## SEOS (Sieve element occlusion s) in Glycine max [A0A0R0EP22]

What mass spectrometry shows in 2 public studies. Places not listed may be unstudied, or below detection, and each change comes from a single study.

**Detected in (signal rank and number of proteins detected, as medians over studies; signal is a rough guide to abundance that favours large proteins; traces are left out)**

• leaf	rank 1800 of 7200 (1 study)
• root	rank 3200 of 5500 (1 study)

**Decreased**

• roots including hypocotyl of 4-day-old soybean seedlings, flooding-tolerant mutant line; flooding (2 days) vs non-flooded, in mutant line: 3.7x (n=3)